## Rattus norvegicus Sorting nexin-15 (Snx15)

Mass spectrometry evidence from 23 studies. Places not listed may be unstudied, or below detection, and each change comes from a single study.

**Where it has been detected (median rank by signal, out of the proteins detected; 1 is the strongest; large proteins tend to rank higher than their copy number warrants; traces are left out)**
- cultured neuronal cells — no. 2100 of 6300 (1 study)
- cerebellar white matter — no. 1900 of 4900 (1 study)
- frontal cortex — no. 2100 of 4800 (1 study)
- cerebellum molecular layer — no. 2500 of 5100 (1 study)
- INS-1 832/13 cells — no. 2000 of 3200 (1 study)
- cardiomyocytes — no. 2300 of 4000 (1 study)
- PC12 cells — no. 2300 of 3900 (1 study)
- lateral septum — no. 2300 of 3800 (1 study)
- hippocampus — no. 3400 of 6800 (4 studies, 3000 to 3500)
- NR8383 cells — no. 3500 of 6000 (1 study)
- INS-1E cells — no. 4700 of 10000 (1 study)
- trigeminal ganglion — no. 3300 of 4800 (1 study)
- spinal cord — no. 3900 of 6600 (3 studies, 3100 to 4600)
- neurointermediate lobe of pituitary — no. 4300 of 7400 (2 studies, 4200 to 4300)
- kidney — no. 4500 of 7600 (2 studies, 4200 to 4700)
- primitive heart tube — no. 4500 of 7100 (1 study)
- heart primordium — no. 4600 of 7200 (1 study)

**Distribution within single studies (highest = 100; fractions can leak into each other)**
- fractions of INS-1E cells: cytoplasm 100, whole 32, nucleus 7, membranes 6

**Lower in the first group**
- spontaneously hypertensive vs normotensive Wistar Kyoto rats at 30 weeks, in cerebral arteries of spontaneously hypertensive rats vs cerebral arteries of Wistar Kyoto rats: 1.9x (n=4)

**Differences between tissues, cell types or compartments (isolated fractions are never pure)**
- cytoplasm vs total lysate, in Rattus norvegicus INS-1E cells: 2.5x higher (n=3)
- membrane fraction vs total lysate, in Rattus norvegicus INS-1E cells: 6.3x lower (n=3)
- nucleus vs total lysate, in Rattus norvegicus INS-1E cells: 4.9x lower (n=3)